== Whole-cell proteome of Saccharomyces cerevisiae strains, including Tom70 mutants, grown on galactose at 30 °C or 37 °C [1-277 of 2779] ==

Yeast cells from five strains, including strains lacking or altered in the mitochondrial outer-membrane receptor Tom70, were grown in galactose medium and then kept at 30 °C or shifted to 37 °C for 16 hours before whole-cell lysis. Tom70 is usually described as a receptor that delivers newly made mitochondrial precursor proteins from the cytosol. This study found that its predominant role is recruiting cytosolic chaperones to the mitochondrial surface, with its receptor role of less immediate relevance. This page pools all strains and temperatures to show what the yeast proteome broadly contains.

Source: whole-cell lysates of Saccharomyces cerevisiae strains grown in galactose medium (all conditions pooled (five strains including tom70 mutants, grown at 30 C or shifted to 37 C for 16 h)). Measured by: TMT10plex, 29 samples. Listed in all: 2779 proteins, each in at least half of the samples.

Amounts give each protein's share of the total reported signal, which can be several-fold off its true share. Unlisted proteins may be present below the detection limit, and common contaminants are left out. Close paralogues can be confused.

Rank	Gene	Description	Abundance (%)
1	ACC1	Acetyl-CoA carboxylase	0.63
2	HSC82	ATP-dependent molecular chaperone HSC82	0.62
3	URA2	Multifunctional protein URA2	0.61
4	FAS2	Fatty acid synthase subunit alpha	0.58
5	SSA1	Heat shock protein SSA1	0.54
6	TDH3	Glyceraldehyde-3-phosphate dehydrogenase 3	0.51
7	CDC19	Pyruvate kinase 1	0.5
8	ENO2	Enolase 2	0.48
9	FAS1	Fatty acid synthase subunit beta	0.47
10	GAL1	Galactokinase	0.46
11	GAL10	Bifunctional protein GAL10	0.44
12	EFT1	Elongation factor 2	0.44
13	TEF1	Elongation factor 1-alpha	0.42
14	PGK1	Phosphoglycerate kinase	0.4
15	YEF3	Elongation factor 3A	0.39
16	PDC1	Pyruvate decarboxylase isozyme 1	0.39
17	SSC1	Import motor subunit, mitochondrial	0.38
18	HSP60	Heat shock protein 60, mitochondrial	0.35
19	MET6	5-methyltetrahydropteroyltriglutamate--homocysteine methyltransferase	0.34
20	HSP104	Heat shock protein 104	0.32
21	SSE1	Heat shock protein homolog SSE1	0.3
22	STI1	Heat shock protein STI1	0.3
23	PMA1/PMA2	Plasma membrane ATPase 1	0.29
24	PFK1	ATP-dependent 6-phosphofructokinase subunit alpha	0.29
25	SCP160	Protein SCP160	0.29
26	SSB1	Ribosome-associated molecular chaperone SSB1	0.28
27	GDH1	NADP-specific glutamate dehydrogenase 1	0.27
28	LEU1	3-isopropylmalate dehydratase	0.27
29	ARO1	Pentafunctional AROM polypeptide	0.26
30	CPA2	Carbamoyl phosphate synthase arginine-specific large chain	0.26
31	GRS1	Glycine--tRNA ligase 1, mitochondrial	0.26
32	GND1	6-phosphogluconate dehydrogenase, decarboxylating 1	0.26
33	ALD6	Magnesium-activated aldehyde dehydrogenase, cytosolic	0.25
34	HSP12	12 kDa heat shock protein	0.25
35	VMA1	V-type proton ATPase catalytic subunit A	0.25
36	ALA1	Alanine--tRNA ligase, mitochondrial	0.24
37	ADH1	Alcohol dehydrogenase 1	0.24
38	PYC1	Pyruvate carboxylase 1	0.24
39	ACO1	Aconitate hydratase, mitochondrial	0.24
40	CHC1	Clathrin heavy chain	0.24
41	KAR2	Endoplasmic reticulum chaperone BiP	0.24
42	RPG1	Eukaryotic translation initiation factor 3 subunit A	0.23
43	PFK2	ATP-dependent 6-phosphofructokinase subunit beta	0.23
44	TY1B-ER1/TY1B-ML2/TY1B-OL/…	Transposon Ty1-ER1 Gag-Pol polyprotein	0.23
45	PGI1	Glucose-6-phosphate isomerase	0.22
46	HXK1	Hexokinase-1	0.22
47	FBA1	Fructose-bisphosphate aldolase	0.22
48	VAS1	Valine--tRNA ligase, mitochondrial	0.22
49	GCY1	Glycerol 2-dehydrogenase (NADP(+))	0.21
50	GLN4	Glutamine--tRNA ligase	0.21
51	TIF1	ATP-dependent RNA helicase eIF4A	0.21
52	ACT1	Actin	0.21
53	CDC60	Leucine--tRNA ligase, cytoplasmic	0.21
54	POR1	Non-selective voltage-gated ion channel 1	0.2
55	PAB1	Polyadenylate-binding protein, cytoplasmic and nuclear	0.2
56	ALD4	Potassium-activated aldehyde dehydrogenase, mitochondrial	0.2
57	PGM2	Phosphoglucomutase 2	0.2
58	ILV5	Ketol-acid reductoisomerase, mitochondrial	0.2
59	LEU2	3-isopropylmalate dehydrogenase	0.2
60	ILS1	Isoleucine--tRNA ligase, cytoplasmic	0.2
61	RPL3	Large ribosomal subunit protein uL3	0.2
62	GUS1	Glutamate--tRNA ligase, cytoplasmic	0.2
63	GPH1	Glycogen phosphorylase	0.2
64	HSP78	Heat shock protein 78, mitochondrial	0.19
65	HXK2	Hexokinase-2	0.19
66	APE2	Aminopeptidase 2, mitochondrial	0.19
67	YDR341C	Arginine--tRNA ligase, cytoplasmic	0.19
68	TAL1	Transaldolase	0.18
69	EIS1	Eisosome protein 1	0.18
70	SAH1	Adenosylhomocysteinase	0.18
71	GLT1	Glutamate synthase [NADH]	0.18
72	KRS1	Lysine--tRNA ligase, cytoplasmic	0.18
73	ATP2	ATP synthase subunit beta, mitochondrial	0.18
74	OLA1	Obg-like ATPase 1	0.18
75	DPS1	Aspartate--tRNA ligase, cytoplasmic	0.18
76	BFR1	Nuclear segregation protein BFR1	0.18
77	THS1	Threonine--tRNA ligase, cytoplasmic	0.18
78	TKL1	Transketolase 1	0.18
79	DED1	ATP-dependent RNA helicase DED1	0.18
80	ADE3	C-1-tetrahydrofolate synthase, cytoplasmic	0.18
81	LPD1	Dihydrolipoyl dehydrogenase, mitochondrial	0.18
82	ILV3	Dihydroxy-acid dehydratase, mitochondrial	0.18
83	BMH1	Protein BMH1	0.18
84	RPL8B	Large ribosomal subunit protein eL8B	0.18
85	SES1	Serine--tRNA ligase, cytoplasmic	0.17
86	ATP1	ATP synthase subunit alpha, mitochondrial	0.17
87	TPS2	Trehalose-phosphatase	0.17
88	CYS4	Cystathionine beta-synthase	0.17
89	CDC48	Cell division control protein 48	0.17
90	KAP123	Importin subunit beta-4	0.17
91	RPN2	26S proteasome regulatory subunit RPN2	0.17
92	PDI1	Protein disulfide-isomerase	0.17
93	CLU1	Clustered mitochondria protein 1	0.16
94	RPS1B	Small ribosomal subunit protein eS1B	0.16
95	UBA1	Ubiquitin-activating enzyme E1 1	0.16
96	NEW1	[NU+] prion formation protein 1	0.16
97	YHR020W	Putative proline--tRNA ligase YHR020W	0.16
98	ABP1	Actin-binding protein	0.16
99	VPS1	Vacuolar protein sorting-associated protein 1	0.16
100	MDH1	Malate dehydrogenase, mitochondrial	0.16
101	RPS3	Small ribosomal subunit protein uS3	0.16
102	MES1	Methionine--tRNA ligase, cytoplasmic	0.16
103	LAT1	Dihydrolipoyllysine-residue acetyltransferase component of pyruvate dehydrogenase complex, mitochondrial	0.16
104	QCR2	Cytochrome b-c1 complex subunit 2, mitochondrial	0.15
105	RPL4A	Large ribosomal subunit protein uL4A	0.15
106	ACS2	Acetyl-coenzyme A synthetase 2	0.15
107	ASC1	Small ribosomal subunit protein RACK1	0.15
108	THR4	Threonine synthase	0.15
109	GAL7	Galactose-1-phosphate uridylyltransferase	0.15
110	ILV2	Acetolactate synthase catalytic subunit, mitochondrial	0.15
111	VMA2	V-type proton ATPase subunit B	0.15
112	GCN1	eIF-2-alpha kinase activator GCN1	0.15
113	ZEO1	Protein ZEO1	0.15
114	COR1	Cytochrome b-c1 complex subunit 1, mitochondrial	0.15
115	ENO1	Enolase 1	0.15
116	PET9	ADP,ATP carrier protein 2	0.15
117	LEU4	2-isopropylmalate synthase	0.14
118	DED81	Asparagine--tRNA ligase, cytoplasmic	0.14
119	PDA1	Pyruvate dehydrogenase E1 component subunit alpha, mitochondrial	0.14
120	FAA1	Long-chain-fatty-acid--CoA ligase 1	0.14
121	INO1	Inositol-3-phosphate synthase	0.14
122	PRT1	Eukaryotic translation initiation factor 3 subunit B	0.14
123	RPP0	Large ribosomal subunit protein uL10	0.14
124	RPS5	Small ribosomal subunit protein uS7	0.14
125	SUP35	Eukaryotic peptide chain release factor GTP-binding subunit	0.14
126	NDE1	External NADH-ubiquinone oxidoreductase 1, mitochondrial	0.14
127	RRP5	rRNA biogenesis protein RRP5	0.14
128	FUN12	Eukaryotic translation initiation factor 5B	0.14
129	YDL124W	NADPH-dependent alpha-keto amide reductase	0.14
130	GRE3	NADPH-dependent aldose reductase GRE3	0.14
131	ARG5,6	Protein ARG5,6, mitochondrial	0.14
132	TRP5	Tryptophan synthase	0.14
133	TEF4	Elongation factor 1-gamma 2	0.14
134	STM1	Suppressor protein STM1	0.14
135	TSA1	Peroxiredoxin TSA1	0.14
136	RPA190	DNA-directed RNA polymerase I subunit RPA190	0.13
137	ADE6	Phosphoribosylformylglycinamidine synthase	0.13
138	OM45	Mitochondrial outer membrane protein OM45	0.13
139	ASN1	Asparagine synthetase [glutamine-hydrolyzing] 1	0.13
140	SEC21	Coatomer subunit gamma	0.13
141	GUA1	GMP synthase [glutamine-hydrolyzing]	0.13
142	GPM1	Phosphoglycerate mutase 1	0.13
143	ERG20	Farnesyl pyrophosphate synthase	0.13
144	HOM6	Homoserine dehydrogenase	0.13
145	GUT2	Glycerol-3-phosphate dehydrogenase, mitochondrial	0.13
146	FRS1	Phenylalanine--tRNA ligase beta subunit	0.13
147	TPM1	Tropomyosin-1	0.13
148	RPS2	Small ribosomal subunit protein uS5	0.13
149	TSL1	Trehalose synthase complex regulatory subunit TSL1	0.13
150	DUG1	Cys-Gly metallodipeptidase DUG1	0.13
151	EDE1	EH domain-containing and endocytosis protein 1	0.13
152	SAM2	S-adenosylmethionine synthase 2	0.12
153	SAC6	Fimbrin	0.12
154	ADK1	Adenylate kinase	0.12
155	CIT1	Citrate synthase, mitochondrial	0.12
156	CPR6	Peptidyl-prolyl cis-trans isomerase CPR6	0.12
157	SUP45	Eukaryotic peptide chain release factor subunit 1	0.12
158	TYS1	Tyrosine--tRNA ligase, cytoplasmic	0.12
159	TPI1	Triosephosphate isomerase	0.12
160	GVP36	Protein GVP36	0.12
161	RPL10	Large ribosomal subunit protein uL16	0.12
162	CAM1	Elongation factor 1-gamma 1	0.12
163	MEF1	Elongation factor G, mitochondrial	0.12
164	PET10	Protein PET10	0.12
165	CPR1	Peptidyl-prolyl cis-trans isomerase	0.12
166	SGT2	Small glutamine-rich tetratricopeptide repeat-containing protein 2	0.12
167	TIF3	Eukaryotic translation initiation factor 4B	0.12
168	SPF1	Endoplasmic reticulum transmembrane helix translocase	0.12
169	GCD11	Eukaryotic translation initiation factor 2 subunit gamma	0.12
170	RPL16A	Large ribosomal subunit protein uL13A	0.12
171	LSC2	Succinate--CoA ligase [ADP-forming] subunit beta, mitochondrial	0.12
172	PSA1	Mannose-1-phosphate guanyltransferase	0.12
173	YNL247W	Cysteine--tRNA ligase	0.12
174	RNR4	Ribonucleoside-diphosphate reductase small chain 2	0.12
175	GFA1	Glutamine--fructose-6-phosphate aminotransferase [isomerizing]	0.12
176	BAT1	Branched-chain-amino-acid aminotransferase, mitochondrial	0.12
177	VPH1	V-type proton ATPase subunit a, vacuolar isoform	0.12
178	NIP1	Eukaryotic translation initiation factor 3 subunit C	0.12
179	TDH1	Glyceraldehyde-3-phosphate dehydrogenase 1	0.11
180	BBC1	Myosin tail region-interacting protein MTI1	0.11
181	SSE2	Heat shock protein homolog SSE2	0.11
182	IDP1	Isocitrate dehydrogenase [NADP], mitochondrial	0.11
183	SEC24	Protein transport protein SEC24	0.11
184	NCL1	Multisite-specific tRNA:(cytosine-C(5))-methyltransferase	0.11
185	ARC1	tRNA-aminoacylation cofactor ARC1	0.11
186	RPS6B/RPS6A	Small ribosomal subunit protein eS6B	0.11
187	UGP1	UTP--glucose-1-phosphate uridylyltransferase	0.11
188	RTN1	Reticulon-like protein 1	0.11
189	FKS1	1,3-beta-glucan synthase component FKS1	0.11
190	MIR1	Mitochondrial phosphate carrier protein	0.11
191	HOM2	Aspartate-semialdehyde dehydrogenase	0.11
192	HTS1	Histidine--tRNA ligase, mitochondrial	0.11
193	LYS2	L-2-aminoadipate reductase	0.11
194	LYS12	Homoisocitrate dehydrogenase, mitochondrial	0.11
195	RAS2	Ras-like protein 2	0.11
196	YHB1	Flavohemoprotein	0.11
197	RPL5	Large ribosomal subunit protein uL18	0.11
198	ARO8	Aromatic/aminoadipate aminotransferase 1	0.11
199	RPS31	Ubiquitin-ribosomal protein eS31 fusion protein	0.11
200	LYS21	Homocitrate synthase, mitochondrial	0.11
201	VMA4	V-type proton ATPase subunit E	0.11
202	ERG13	Hydroxymethylglutaryl-CoA synthase	0.11
203	SSZ1	Ribosome-associated complex subunit SSZ1	0.11
204	RPL13B/RPL13A	Large ribosomal subunit protein eL13B	0.11
205	MTC1	Maintenance of telomere capping protein 1	0.11
206	YMR226C	NADP-dependent 3-hydroxy acid dehydrogenase	0.11
207	TIF4631	Eukaryotic initiation factor 4F subunit p150	0.11
208	PUT2	Delta-1-pyrroline-5-carboxylate dehydrogenase, mitochondrial	0.11
209	SPT16	FACT complex subunit SPT16	0.11
210	HIS4	Histidine biosynthesis trifunctional protein	0.11
211	IMD3	Inosine-5'-monophosphate dehydrogenase 3	0.1
212	RLI1	Translation initiation factor RLI1	0.1
213	TCB1	Tricalbin-1	0.1
214	RPS4B/RPS4A	Small ribosomal subunit protein eS4B	0.1
215	NPT1	Nicotinate phosphoribosyltransferase	0.1
216	GPD1	Glycerol-3-phosphate dehydrogenase [NAD(+)] 1	0.1
217	ARB1	ABC transporter ATP-binding protein ARB1	0.1
218	NSR1	Nuclear localization sequence-binding protein	0.1
219	SHM2	Serine hydroxymethyltransferase, cytosolic	0.1
220	RPL7A	Large ribosomal subunit protein uL30A	0.1
221	RPL6B	Large ribosomal subunit protein eL6B	0.1
222	GLK1	Glucokinase-1	0.1
223	ARG1	Argininosuccinate synthase	0.1
224	SSA2	Heat shock protein SSA2	0.1
225	RPN1	26S proteasome regulatory subunit RPN1	0.1
226	GAL2	Galactose transporter	0.1
227	RPS18B/RPS18A	Small ribosomal subunit protein uS13B	0.1
228	DAK1	Dihydroxyacetone kinase 1	0.1
229	OYE2	NADPH dehydrogenase 2	0.1
230	ARG4	Argininosuccinate lyase	0.1
231	KGD1	2-oxoglutarate dehydrogenase, mitochondrial	0.1
232	MET17	Homocysteine/cysteine synthase	0.099
233	CCT2	T-complex protein 1 subunit beta	0.099
234	TRX2	Thioredoxin-2	0.099
235	ATP3	ATP synthase subunit gamma, mitochondrial	0.099
236	ADO1	Adenosine kinase	0.098
237	GPP1	Glycerol-1-phosphate phosphohydrolase 1	0.098
238	RPS20	Small ribosomal subunit protein uS10	0.098
239	SEC4	Ras-related protein SEC4	0.098
240	ERG10	Acetyl-CoA acetyltransferase	0.098
241	HIS7	Imidazole glycerol phosphate synthase hisHF	0.098
242	LYS9	Saccharopine dehydrogenase [NADP(+), L-glutamate-forming]	0.097
243	KES1	Oxysterol-binding protein homolog 4	0.097
244	RPS7B	Small ribosomal subunit protein eS7B	0.096
245	ADE16	Bifunctional purine biosynthesis protein ADE16	0.096
246	TMA19	Translationally-controlled tumor protein homolog	0.096
247	SHM1	Serine hydroxymethyltransferase, mitochondrial	0.096
248	SEC26	Coatomer subunit beta	0.096
249	ZUO1	Zuotin	0.096
250	ERG6	Sterol 24-C-methyltransferase ERG6	0.095
251	RPO21	DNA-directed RNA polymerase II subunit RPB1	0.095
252	YDJ1	Mitochondrial protein import protein MAS5	0.095
253	SEC31	Protein transport protein SEC31	0.095
254	ADE57	Bifunctional purine biosynthetic protein ADE5,7	0.095
255	SEC53	Phosphomannomutase	0.094
256	UGA1	4-aminobutyrate aminotransferase	0.094
257	ARO9	Aromatic amino acid aminotransferase 2	0.094
258	NDI1	Rotenone-insensitive NADH-ubiquinone oxidoreductase, mitochondrial	0.094
259	COP1	Coatomer subunit alpha	0.094
260	ZWF1	Glucose-6-phosphate 1-dehydrogenase	0.094
261	RNR2	Ribonucleoside-diphosphate reductase small chain 1	0.093
262	EMI2	Putative glucokinase-2	0.093
263	CCT8	T-complex protein 1 subunit theta	0.093
264	ARO4	Phospho-2-dehydro-3-deoxyheptonate aldolase, tyrosine-inhibited	0.093
265	CYS3	Cystathionine gamma-lyase	0.092
266	AAT2	Aspartate aminotransferase, cytoplasmic	0.092
267	RPS9B	Small ribosomal subunit protein uS4B	0.092
268	ILV1	Threonine dehydratase, mitochondrial	0.092
269	ADE12	Adenylosuccinate synthetase	0.092
270	RPL36B	Large ribosomal subunit protein eL36B	0.091
271	DLD3	D-2-hydroxyglutarate--pyruvate transhydrogenase DLD3	0.091
272	SDH1	Succinate dehydrogenase [ubiquinone] flavoprotein subunit, mitochondrial	0.091
273	NUP2	Nucleoporin NUP2	0.091
274	AHP1	Peroxiredoxin AHP1	0.091
275	FRS2	Phenylalanine--tRNA ligase alpha subunit	0.09
276	RPL1B/RPL1A	Large ribosomal subunit protein uL1B	0.09
277	VMA13	V-type proton ATPase subunit H	0.09

The galactose-utilisation enzymes GAL1 and GAL10 rank near the top, as expected for cells grown on galactose, alongside glycolytic enzymes and translation elongation factors. Cytosolic chaperones such as HSC82, SSA1, HSP104, SSE1 and STI1 are prominent, which is consistent with half of the cultures having been held at 37 °C. Very large multidomain enzymes such as acetyl-CoA carboxylase, fatty acid synthase and URA2 may rank higher than their molar amounts warrant, because summed peptide intensity tends to favour long proteins.